**Aedes aegypti 5571011 (Transcriptional coactivator p15 (PC4) C-terminal domain-containing protein)**

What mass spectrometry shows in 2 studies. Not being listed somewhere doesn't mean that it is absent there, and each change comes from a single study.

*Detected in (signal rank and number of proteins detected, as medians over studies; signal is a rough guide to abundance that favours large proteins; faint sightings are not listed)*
embryo (Aedes aegypti with Wolbachia pipientis); no. 440 of 1000 (1 study)
midgut; no. 950 of 2900 (1 study)
testis (Aedes aegypti with Wolbachia pipientis); no. 1500 of 2400 (1 study)